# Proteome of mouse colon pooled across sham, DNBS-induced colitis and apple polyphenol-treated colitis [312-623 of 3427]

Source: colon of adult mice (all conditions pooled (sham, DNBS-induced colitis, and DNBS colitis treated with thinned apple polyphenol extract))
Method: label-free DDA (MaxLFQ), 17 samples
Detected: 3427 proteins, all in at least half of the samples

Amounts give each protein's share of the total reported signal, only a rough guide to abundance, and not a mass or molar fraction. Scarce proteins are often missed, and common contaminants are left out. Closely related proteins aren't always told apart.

Rpl10/Rpl10l, Large ribosomal subunit protein uL16 [Q6ZWV3]  470 ppm
Rps17, Small ribosomal subunit protein eS17 [P63276]  470 ppm
Rhoa, Transforming protein RhoA [Q9QUI0]  460 ppm
Fgg, Fibrinogen gamma chain [Q8VCM7]  460 ppm
Rnh1, Ribonuclease inhibitor [Q91VI7]  460 ppm
Nid1, Nidogen-1 [P10493]  460 ppm
Atp5pb, ATP synthase peripheral stalk subunit b, mitochondrial [Q9CQQ7]  460 ppm
Arpc1b, Actin-related protein 2/3 complex subunit 1B [Q9WV32]  460 ppm
Actr2, Actin-related protein 2 [P61161]  460 ppm
Acads, Short-chain specific acyl-CoA dehydrogenase, mitochondrial [Q07417]  460 ppm
Serpinh1, Serpin H1 [P19324]  450 ppm
Tufm, Elongation factor Tu, mitochondrial [Q8BFR5]  450 ppm
Rpl23, Large ribosomal subunit protein uL14 [P62830]  450 ppm
Anxa11, Annexin A11 [P97384]  450 ppm
Rps12, Small ribosomal subunit protein eS12 [P63323]  450 ppm
Acsf2, Medium-chain acyl-CoA ligase ACSF2, mitochondrial [Q8VCW8]  450 ppm
Cycs, Cytochrome c, somatic [P62897]  450 ppm
Bgn, Biglycan [P28653]  440 ppm
Hspe1, 10 kDa heat shock protein, mitochondrial [Q64433]  440 ppm
Ilk, Scaffold protein ILK [O55222]  440 ppm
Canx, Calnexin [P35564]  440 ppm
Kpnb1, Importin subunit beta-1 [P70168]  440 ppm
Acaa2, 3-ketoacyl-CoA thiolase, mitochondrial [Q8BWT1]  430 ppm
Phb2, Prohibitin-2 [O35129]  430 ppm
Hspa1a/Hspa1b, Heat shock 70 kDa protein 1A [Q61696]  430 ppm
Npm1, Nucleophosmin [Q61937]  430 ppm
Phb1, Prohibitin 1 [P67778]  430 ppm
Rpl30, Large ribosomal subunit protein eL30 [P62889]  420 ppm
Fam3d, Protein FAM3D [P97805]  420 ppm
Ezr, Ezrin [P26040]  420 ppm
Hnrnpf, Heterogeneous nuclear ribonucleoprotein F [Q9Z2X1]  420 ppm
Ethe1, Persulfide dioxygenase ETHE1, mitochondrial [Q9DCM0]  420 ppm
Krt7, Keratin, type II cytoskeletal 7 [Q9DCV7]  420 ppm
Eprs1, Bifunctional glutamate/proline--tRNA ligase [Q8CGC7]  420 ppm
Atp2a3, Sarcoplasmic/endoplasmic reticulum calcium ATPase 3 [Q64518]  420 ppm
Rps15a, Small ribosomal subunit protein uS8 [P62245]  420 ppm
Cct6a, T-complex protein 1 subunit zeta [P80317]  420 ppm
Dld, Dihydrolipoyl dehydrogenase, mitochondrial [O08749]  410 ppm
Rpl27a, Large ribosomal subunit protein uL15 [P14115]  410 ppm
Dcn, Decorin [P28654]  410 ppm
Etfb, Electron transfer flavoprotein subunit beta [Q9DCW4]  410 ppm
Ugp2, UTP--glucose-1-phosphate uridylyltransferase [Q91ZJ5]  410 ppm
Akr1a1, Aldo-keto reductase family 1 member A1 [Q9JII6]  410 ppm
Rab6a, Ras-related protein Rab-6A [P35279]  410 ppm
Rpl17, Large ribosomal subunit protein uL22 [Q9CPR4]  410 ppm
Ywhah, 14-3-3 protein eta [P68510]  400 ppm
Oat, Ornithine aminotransferase, mitochondrial [P29758]  400 ppm
Rps19, Small ribosomal subunit protein eS19 [Q9CZX8]  400 ppm
Cct7, T-complex protein 1 subunit eta [P80313]  400 ppm
Fh, Fumarate hydratase, mitochondrial [P97807]  400 ppm
Pdcd6ip, Programmed cell death 6-interacting protein [Q9WU78]  400 ppm
Prdx5, Peroxiredoxin-5, mitochondrial [P99029]  400 ppm
Capzb, F-actin-capping protein subunit beta [A2AMW0]  400 ppm
Idh3a, Isocitrate dehydrogenase [NAD] subunit alpha, mitochondrial [Q9D6R2]  390 ppm
Fga, Fibrinogen alpha chain [E9PV24]  390 ppm
Rps14, Small ribosomal subunit protein uS11 [P62264]  390 ppm
Cct8, T-complex protein 1 subunit theta [P42932]  390 ppm
H2ax, Histone H2AX [P27661]  390 ppm
Pfkp, ATP-dependent 6-phosphofructokinase, platelet type [Q9WUA3]  390 ppm
Tcp1, T-complex protein 1 subunit alpha [P11983]  390 ppm
Jup, Junction plakoglobin [Q02257]  380 ppm
Tes, Testin [P47226]  380 ppm
Ddx39b, Spliceosome RNA helicase Ddx39b [Q9Z1N5]  380 ppm
Hnrnpm, Heterogeneous nuclear ribonucleoprotein M [Q9D0E1]  380 ppm
Immt, MICOS complex subunit Mic60 [Q8CAQ8]  380 ppm
Suclg2, Succinate--CoA ligase [GDP-forming] subunit beta, mitochondrial [Q9Z2I8]  380 ppm
Tgfbi, Transforming growth factor-beta-induced protein ig-h3 [P82198]  380 ppm
Gsr, Glutathione reductase, mitochondrial [P47791]  380 ppm
Rpl22, Large ribosomal subunit protein eL22 [P67984]  370 ppm
Cct5, T-complex protein 1 subunit epsilon [P80316]  370 ppm
Myo1c, Unconventional myosin-Ic [Q9WTI7]  370 ppm
Dhx9, ATP-dependent RNA helicase A [O70133]  370 ppm
Macroh2a1, Core histone macro-H2A.1 [Q9QZQ8]  370 ppm
Cct4, T-complex protein 1 subunit delta [P80315]  370 ppm
Slc25a4, ADP/ATP translocase 1 [P48962]  370 ppm
Sorbs1, Sorbin and SH3 domain containing 1 [E9QNA7]  370 ppm
Rpl27, Large ribosomal subunit protein eL27 [P61358]  370 ppm
H3c1, Histone H3.1 [P68433]  370 ppm
Ear3, Eosinophil cationic-type ribonuclease 3 [O35290]  370 ppm
Psmd11, 26S proteasome non-ATPase regulatory subunit 11 [Q8BG32]  360 ppm
Arpc2, Actin-related protein 2/3 complex subunit 2 [Q9CVB6]  360 ppm
Rpl14, Large ribosomal subunit protein eL14 [Q9CR57]  360 ppm
Dsp, Desmoplakin [E9Q557]  360 ppm
Cyc1, Cytochrome c1, heme protein, mitochondrial [Q9D0M3]  360 ppm
H1-0, Histone H1.0 [P10922]  360 ppm
Gnai2, Guanine nucleotide-binding protein G(i) subunit alpha-2 [P08752]  360 ppm
Ahsg, Alpha-2-HS-glycoprotein [P29699]  360 ppm
Ddx3x/D1Pas1, ATP-dependent RNA helicase DDX3X [Q62167]  360 ppm
Cox6c, Cytochrome c oxidase subunit 6C [Q9CPQ1]  350 ppm
Ndufv1, NADH dehydrogenase [ubiquinone] flavoprotein 1, mitochondrial [Q91YT0]  350 ppm
Mcpt1, Mast cell protease 1 [P11034]  350 ppm, detected in 16 of 17
Serpina1a, Alpha-1-antitrypsin 1-1 [P07758]  350 ppm
Coro1a, Coronin-1A [O89053]  350 ppm
Arcn1, Coatomer subunit delta [Q5XJY5]  350 ppm
Aco1, Cytoplasmic aconitate hydratase [P28271]  350 ppm
Rpl11, Large ribosomal subunit protein uL5 [Q9CXW4]  350 ppm
Sri, Sorcin [Q6P069]  350 ppm
Rpl24, Large ribosomal subunit protein eL24 [Q8BP67]  350 ppm
Sec31a, Protein transport protein Sec31A [Q3UPL0]  350 ppm
Cav1, Caveolin-1 [P49817]  350 ppm
Clic1, Chloride intracellular channel protein 1 [Q9Z1Q5]  340 ppm
Park7, Parkinson disease protein 7 homolog [Q99LX0]  340 ppm
Tpt1, Translationally-controlled tumor protein [P63028]  340 ppm
Sfpq, Splicing factor, proline- and glutamine-rich [Q8VIJ6]  340 ppm
Lta4h, Leukotriene A-4 hydrolase [P24527]  340 ppm
Rab2a, Ras-related protein Rab-2A [P53994]  330 ppm
Atp5f1c, ATP synthase F(1) complex subunit gamma, mitochondrial [Q91VR2]  330 ppm
Acadl, Long-chain specific acyl-CoA dehydrogenase, mitochondrial [P51174]  330 ppm
Ctnnb1, Catenin beta-1 [Q02248]  330 ppm
Eef1d, Elongation factor 1-delta [P57776]  330 ppm
Hnrnpa1, Heterogeneous nuclear ribonucleoprotein A1 [P49312]  330 ppm
Ap1b1, AP-1 complex subunit beta-1 [O35643]  330 ppm
Eif3a, Eukaryotic translation initiation factor 3 subunit A [P23116]  330 ppm
Ywhag, 14-3-3 protein gamma [P61982]  320 ppm
Pa2g4, Proliferation-associated protein 2G4 [P50580]  320 ppm
Mthfd1, C-1-tetrahydrofolate synthase, cytoplasmic [Q922D8]  320 ppm
Ndufa9, NADH dehydrogenase [ubiquinone] 1 alpha subcomplex subunit 9, mitochondrial [Q9DC69]  320 ppm
Myl3, Myosin light chain 3 [P09542]  320 ppm
Sec23b, Protein transport protein Sec23B [Q9D662]  310 ppm
Rap1b, Ras-related protein Rap-1b [Q99JI6]  310 ppm
H1-1, Histone H1.1 [P43275]  310 ppm
Pcx, Pyruvate carboxylase [G5E8R3]  310 ppm
Acadvl, Very long-chain specific acyl-CoA dehydrogenase, mitochondrial [P50544]  310 ppm
Rpl9, Large ribosomal subunit protein uL6 [P51410]  310 ppm
Rps25, Small ribosomal subunit protein eS25 [P62852]  310 ppm
Pgm1, Phosphoglucomutase-1 [Q9D0F9]  310 ppm
Sdhb, Succinate dehydrogenase [ubiquinone] iron-sulfur subunit, mitochondrial [Q9CQA3]  310 ppm
Rps20, Small ribosomal subunit protein uS10 [P60867]  310 ppm
Rpl21, Large ribosomal subunit protein eL21 [O09167]  310 ppm
Lap3, Cytosol aminopeptidase [Q9CPY7]  300 ppm
Ctnnd1, Catenin delta-1 [P30999]  300 ppm
Stip1, Stress-induced-phosphoprotein 1 [Q60864]  300 ppm
Myo6, Unconventional myosin-VI [Q64331]  300 ppm
Aldh1a1, Aldehyde dehydrogenase 1A1 [P24549]  300 ppm
Rpl23a, Large ribosomal subunit protein uL23 [P62751]  300 ppm
Dpysl3, Dihydropyrimidinase-like 3 [E9PWE8]  300 ppm
Cbr1, Carbonyl reductase [NADPH] 1 [P48758]  300 ppm
Alad, Delta-aminolevulinic acid dehydratase [P10518]  300 ppm
Akr1c13, Aldo-keto reductase family 1 member C13 [Q8VC28]  300 ppm
Prdx4, Peroxiredoxin-4 [O08807]  300 ppm
Uap1, UDP-N-acetylhexosamine pyrophosphorylase [Q91YN5]  300 ppm
Wars1, Tryptophan--tRNA ligase, cytoplasmic [P32921]  290 ppm
Cand1, Cullin-associated NEDD8-dissociated protein 1 [Q6ZQ38]  290 ppm
Suclg1, Succinate--CoA ligase [ADP/GDP-forming] subunit alpha, mitochondrial [Q9WUM5]  290 ppm
Pdlim1, PDZ and LIM domain protein 1 [O70400]  290 ppm
Cox5a, Cytochrome c oxidase subunit 5A, mitochondrial [P12787]  290 ppm
Tm9sf2, Transmembrane 9 superfamily member 2 [P58021]  290 ppm
Hp, Haptoglobin [Q61646]  290 ppm, detected in 12 of 17
Cox6b1, Cytochrome c oxidase subunit 6B1 [P56391]  290 ppm
Arhgap1, Rho GTPase-activating protein 1 [Q5FWK3]  290 ppm
Arpc4, Actin-related protein 2/3 complex subunit 4 [P59999]  290 ppm
Rars1, Arginine--tRNA ligase, cytoplasmic [Q9D0I9]  290 ppm
Cp, Ceruloplasmin [Q61147]  290 ppm
Rsu1, Ras suppressor protein 1 [Q01730]  280 ppm
Pla2g4c, Cytosolic phospholipase A2 gamma [Q64GA5]  280 ppm, detected in 15 of 17
Ckap4, Cytoskeleton-associated protein 4 [Q8BMK4]  280 ppm
Syncrip, Heterogeneous nuclear ribonucleoprotein Q [Q7TMK9]  280 ppm
Myl12b, Myosin regulatory light chain 12B [Q3THE2]  280 ppm
Cdc42, Cell division control protein 42 homolog [P60766]  280 ppm
Iqgap2, Ras GTPase-activating-like protein IQGAP2 [Q3UQ44]  280 ppm
Eef1b, Elongation factor 1-beta [O70251]  270 ppm
Tpm4, Tropomyosin alpha-4 chain [Q6IRU2]  270 ppm
Septin7, Septin-7 [O55131]  270 ppm
Rpl18a, Large ribosomal subunit protein eL20 [P62717]  270 ppm
Rpl36, Large ribosomal subunit protein eL36 [P47964]  270 ppm
Rab11b/Rab11a, Ras-related protein Rab-11B [P46638]  270 ppm
H2az2/H2az1, Histone H2A.V [Q3THW5]  270 ppm
Tmed10, Transmembrane emp24 domain-containing protein 10 [Q9D1D4]  260 ppm
Hsd17b10, 3-hydroxyacyl-CoA dehydrogenase type-2 [O08756]  260 ppm
Ugt1a7, UDP-glucuronosyltransferase 1A7 [Q6ZQM8]  260 ppm
Rac1/Rac3, Ras-related C3 botulinum toxin substrate 1 [P63001]  260 ppm
Vat1, Synaptic vesicle membrane protein VAT-1 homolog [Q62465]  260 ppm
Fbp2, Fructose-1,6-bisphosphatase isozyme 2 [P70695]  260 ppm
Pdhb, Pyruvate dehydrogenase E1 component subunit beta, mitochondrial [Q9D051]  260 ppm
Lgals9, Galectin-9 [O08573]  260 ppm
Eppk1, Epiplakin [Q8R0W0]  260 ppm
Ppp1r12a, Protein phosphatase 1 regulatory subunit 12A [Q9DBR7]  260 ppm
Atp6v1a, V-type proton ATPase catalytic subunit A [P50516]  260 ppm
Ckm, Creatine kinase M-type [P07310]  260 ppm
Hnrnpd, Heterogeneous nuclear ribonucleoprotein D0 [Q60668]  260 ppm
Rab7a, Ras-related protein Rab-7a [P51150]  260 ppm
Ankrd13a, Ankyrin repeat domain-containing protein 13A [Q80UP5]  260 ppm, detected in 16 of 17
Ehd4, EH domain-containing protein 4 [Q9EQP2]  260 ppm
Hnrnpab, Heterogeneous nuclear ribonucleoprotein A/B [Q99020]  260 ppm
Ogn, Mimecan [Q62000]  250 ppm
Kif5b, Kinesin-1 heavy chain [Q61768]  250 ppm
Tars1, Threonine--tRNA ligase 1, cytoplasmic [Q9D0R2]  250 ppm
Lamb1, Laminin subunit beta-1 [P02469]  250 ppm
Dars1, Aspartate--tRNA ligase, cytoplasmic [Q922B2]  250 ppm
Aifm1, Apoptosis-inducing factor 1, mitochondrial [Q9Z0X1]  250 ppm
Capza1, F-actin-capping protein subunit alpha [Q5RKN9]  250 ppm
Tst, Thiosulfate sulfurtransferase [P52196]  250 ppm
Psma1, Proteasome subunit alpha type-1 [Q9R1P4]  250 ppm
Lamb2, Laminin subunit beta-2 [Q61292]  250 ppm
Rpl31, Large ribosomal subunit protein eL31 [P62900]  250 ppm
Ap2a2, AP-2 complex subunit alpha-2 [P17427]  250 ppm
Nars1, Asparagine--tRNA ligase, cytoplasmic [Q8BP47]  250 ppm
Sfn, 14-3-3 protein sigma [O70456]  250 ppm
Gnb1, Guanine nucleotide-binding protein G(I)/G(S)/G(T) subunit beta-1 [P62874]  250 ppm
Echs1, Enoyl-CoA hydratase, mitochondrial [Q8BH95]  250 ppm
Itih3, Inter-alpha-trypsin inhibitor heavy chain H3 [Q61704]  240 ppm
Ugdh, UDP-glucose 6-dehydrogenase [O70475]  240 ppm
Hsd11b2, 11-beta-hydroxysteroid dehydrogenase type 2 [P51661]  240 ppm
Rab14, Ras-related protein Rab-14 [Q91V41]  240 ppm
Cdh1, Cadherin-1 [P09803]  240 ppm
Idh3b, Isocitrate dehydrogenase [Q91VA7]  240 ppm
Kng1, Kininogen-1 [O08677]  240 ppm
Psmd2, 26S proteasome non-ATPase regulatory subunit 2 [Q8VDM4]  240 ppm
Got1, Aspartate aminotransferase, cytoplasmic [P05201]  240 ppm
Bdh1, D-beta-hydroxybutyrate dehydrogenase, mitochondrial [Q80XN0]  240 ppm
Mapk3, Mitogen-activated protein kinase 3 [Q63844]  240 ppm
Cndp2, Cytosolic non-specific dipeptidase [Q9D1A2]  240 ppm
Psmd13, 26S proteasome non-ATPase regulatory subunit 13 [Q9WVJ2]  240 ppm
Ak2, Adenylate kinase 2, mitochondrial [Q9WTP6]  230 ppm
Hmgb2, High mobility group protein B2 [P30681]  230 ppm
Fabp4, Fatty acid-binding protein, adipocyte [P04117]  230 ppm
Spr, Sepiapterin reductase [Q64105]  230 ppm
Slc25a12, Electrogenic aspartate/glutamate antiporter SLC25A12, mitochondrial [Q8BH59]  230 ppm
Rpl35, Large ribosomal subunit protein uL29 [Q6ZWV7]  230 ppm
Dpp3, Dipeptidyl peptidase 3 [Q99KK7]  230 ppm
Snx2, Sorting nexin-2 [Q9CWK8]  230 ppm
Usp5, Ubiquitin carboxyl-terminal hydrolase 5 [P56399]  230 ppm
Samhd1, Deoxynucleoside triphosphate triphosphohydrolase SAMHD1 [Q60710]  230 ppm
Prdx3, Thioredoxin-dependent peroxide reductase, mitochondrial [P20108]  230 ppm
Rpl26, Large ribosomal subunit protein uL24 [P61255]  230 ppm
Tgfb1i1, Transforming growth factor beta-1-induced transcript 1 protein [Q62219]  230 ppm
Parva, Alpha-parvin [Q9EPC1]  230 ppm
Pdha1, Pyruvate dehydrogenase E1 component subunit alpha, somatic form, mitochondrial [P35486]  230 ppm
Esyt1, Extended synaptotagmin-1 [Q3U7R1]  230 ppm
Eif2s3x, Eukaryotic translation initiation factor 2 subunit 3, X-linked [Q9Z0N1]  230 ppm
Ipo5, Importin-5 [Q8BKC5]  230 ppm
Qars1, Glutamine--tRNA ligase [Q8BML9]  230 ppm
Prkcsh, Glucosidase 2 subunit beta [O08795]  230 ppm
Galnt7, N-acetylgalactosaminyltransferase 7 [Q80VA0]  230 ppm
Rpl19, Large ribosomal subunit protein eL19 [P84099]  230 ppm
Capza2, F-actin-capping protein subunit alpha-2 [P47754]  230 ppm
Hnrnph1, Heterogeneous nuclear ribonucleoprotein H [O35737]  230 ppm
Eif3c, Eukaryotic translation initiation factor 3 subunit C [Q8R1B4]  220 ppm
Prelp, Prolargin [Q9JK53]  220 ppm
Fkbp1a, Peptidyl-prolyl cis-trans isomerase FKBP1A [P26883]  220 ppm
Hao2, 2-Hydroxyacid oxidase 2 [Q9NYQ2]  220 ppm
Psma7, Proteasome subunit alpha type-7 [Q9Z2U0]  220 ppm
Myo1a, Unconventional myosin-Ia [O88329]  220 ppm
Rpl13a, Large ribosomal subunit protein uL13 [P19253]  220 ppm
Lars1, Leucine--tRNA ligase, cytoplasmic [Q8BMJ2]  220 ppm
Pls1, Plastin-1 [Q3V0K9]  220 ppm
Myo1d, Unconventional myosin-Id [Q5SYD0]  220 ppm
Eif3b, Eukaryotic translation initiation factor 3 subunit B [Q8JZQ9]  220 ppm
Me2, NAD-dependent malic enzyme, mitochondrial [Q99KE1]  220 ppm
Atp5mf, ATP synthase F(0) complex subunit f, mitochondrial [P56135]  220 ppm
Rps24, Small ribosomal subunit protein eS24 [P62849]  220 ppm
Rps21, Small ribosomal subunit protein eS21 [Q9CQR2]  220 ppm
Vdac3, Non-selective voltage-gated ion channel VDAC3 [Q60931]  220 ppm
Capg, Macrophage-capping protein [P24452]  210 ppm
Alox15, Polyunsaturated fatty acid lipoxygenase ALOX15 [P39654]  210 ppm, detected in 15 of 17
Dnpep, Aspartyl aminopeptidase [Q9Z2W0]  210 ppm
Papss2, Bifunctional 3'-phosphoadenosine 5'-phosphosulfate synthase 2 [O88428]  210 ppm
Rps15, Small ribosomal subunit protein uS19 [P62843]  210 ppm
Capn1, Calpain-1 catalytic subunit [O35350]  210 ppm
Ybx1, Y-box-binding protein 1 [P62960]  210 ppm
Gsta4, Glutathione S-transferase A4 [P24472]  210 ppm
Serpinc1, Antithrombin-III [P32261]  210 ppm
Rpl32, Large ribosomal subunit protein eL32 [P62911]  210 ppm
Uqcrb, Cytochrome b-c1 complex subunit 7 [Q9D855]  210 ppm
Idh3g, Isocitrate dehydrogenase [NAD] subunit gamma 1, mitochondrial [P70404]  210 ppm
G6pdx, Glucose-6-phosphate 1-dehydrogenase X [Q00612]  210 ppm
Gsdmc2, Gasdermin-C2 [Q2KHK6]  210 ppm
Ndufs2, NADH dehydrogenase [ubiquinone] iron-sulfur protein 2, mitochondrial [Q91WD5]  210 ppm
Cotl1, Coactosin-like protein [Q9CQI6]  210 ppm
Rtcb, RNA-splicing ligase RtcB homolog [Q99LF4]  210 ppm
H2-D1, H-2 class I histocompatibility antigen, D-B alpha chain [P01899]  210 ppm
Glg1, Golgi apparatus protein 1 [Q61543]  210 ppm
Psma6, Proteasome subunit alpha type-6 [Q9QUM9]  210 ppm
Lman1, Protein ERGIC-53 [Q9D0F3]  210 ppm
Coro1b, Coronin-1B [Q9WUM3]  210 ppm
Ppp2ca, Serine/threonine-protein phosphatase 2A catalytic subunit alpha isoform [P63330]  210 ppm
Rpl28, Large ribosomal subunit protein eL28 [P41105]  210 ppm
Psmb1, Proteasome subunit beta type-1 [O09061]  200 ppm
Arpc5, Actin-related protein 2/3 complex subunit 5 [Q9CPW4]  200 ppm
Pnp, Purine nucleoside phosphorylase [P23492]  200 ppm
Ftl1, Ferritin light chain 1 [P29391]  200 ppm
Manf, Mesencephalic astrocyte-derived neurotrophic factor [Q9CXI5]  200 ppm
Cox6a1, Cytochrome c oxidase subunit 6A1, mitochondrial [P43024]  200 ppm
Itln1b, Intelectin-1b [Q80ZA0]  200 ppm
Gfus, GDP-L-fucose synthase [P23591]  200 ppm
Stt3a, Dolichyl-diphosphooligosaccharide--protein glycosyltransferase subunit STT3A [P46978]  200 ppm
Eif3l, Eukaryotic translation initiation factor 3 subunit L [Q8QZY1]  200 ppm
Actr1b, Beta-centractin [Q8R5C5]  200 ppm
Lrpprc, Leucine-rich PPR motif-containing protein, mitochondrial [Q6PB66]  200 ppm
Ahcyl2, Putative adenosylhomocysteinase 3 [Q68FL4]  200 ppm
Pmm2, Phosphomannomutase 2 [Q9Z2M7]  200 ppm
Rpl38, Large ribosomal subunit protein eL38 [Q9JJI8]  200 ppm
Dbi, Acyl-CoA-binding protein [P31786]  200 ppm
P01878, Ig alpha chain C region  200 ppm
Prpf8, Pre-mRNA-processing-splicing factor 8 [Q99PV0]  200 ppm
Oxct1, Succinyl-CoA:3-ketoacid coenzyme A transferase 1, mitochondrial [Q9D0K2]  200 ppm
Ang4, Angiogenin-4 [Q3TMQ6]  200 ppm, detected in 11 of 17
Psmd1, 26S proteasome non-ATPase regulatory subunit 1 [Q3TXS7]  200 ppm
Gstm2, Glutathione S-transferase Mu 2 [P15626]  200 ppm
Pigr, Polymeric immunoglobulin receptor [O70570]  200 ppm
Vps35, Vacuolar protein sorting-associated protein 35 [Q9EQH3]  200 ppm
Papss1, Bifunctional 3'-phosphoadenosine 5'-phosphosulfate synthase 1 [Q60967]  200 ppm
Rps23, Small ribosomal subunit protein uS12 [P62267]  200 ppm
Mcpt2, Mast cell protease 2 [P15119]  190 ppm, detected in 16 of 17
Nono, Non-POU domain-containing octamer-binding protein [Q99K48]  190 ppm
Glo1, Lactoylglutathione lyase [Q9CPU0]  190 ppm
Atp5f1d, ATP synthase F(1) complex subunit delta, mitochondrial [Q9D3D9]  190 ppm
Klk1, Kallikrein-1 [P15947]  190 ppm
Tubb2a, Tubulin beta-2A chain [Q7TMM9]  190 ppm
Mcpt4, Mast cell protease 4 [P21812]  190 ppm
Pdia5, Protein disulfide-isomerase A5 [Q921X9]  190 ppm
Rps28, Small ribosomal subunit protein eS28 [P62858]  190 ppm